Ribose-phosphate pyrophosphokinase 1 (PRPS1), Macaca mulatta [F6RUH7]

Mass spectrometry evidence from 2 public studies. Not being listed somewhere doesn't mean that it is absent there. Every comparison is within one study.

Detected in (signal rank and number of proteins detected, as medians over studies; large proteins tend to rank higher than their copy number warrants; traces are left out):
hypothalamus [#860 of 6100 (1 study)]
lung [#900 of 6200 (1 study)]
cecum [#930 of 6500 (1 study)]
pituitary gland [#1100 of 7200 (1 study)]
aortic arch [#910 of 4800 (1 study)]
frontal pole [#1100 of 6000 (1 study)]
ovary [#940 of 4400 (1 study)]
hippocampus [#1200 of 5800 (1 study)]
supramarginal gyrus [#1200 of 6200 (1 study)]
femoral artery [#1100 of 3500 (1 study)]
thymus [#1700 of 6800 (1 study)]
femoral vein [#1200 of 3300 (1 study)]
spleen [#1700 of 6400 (1 study)]
entorhinal cortex [#760 of 1300 (1 study)]
superior temporal gyrus [#1700 of 6000 (1 study)]
fallopian tube [#2100 of 6400 (1 study)]
liver [#2000 of 4900 (1 study)]
heart [#1700 of 3300 (1 study)]
duodenum [#2400 of 5900 (1 study)]
uterus [#2300 of 4800 (1 study)]
thyroid gland [#2400 of 5000 (1 study)]
adrenal gland [#2900 of 7100 (1 study)]
pancreas [#2900 of 5300 (1 study)]
carotid artery [#2700 of 4500 (1 study)]
kidney [#3800 of 5900 (1 study)]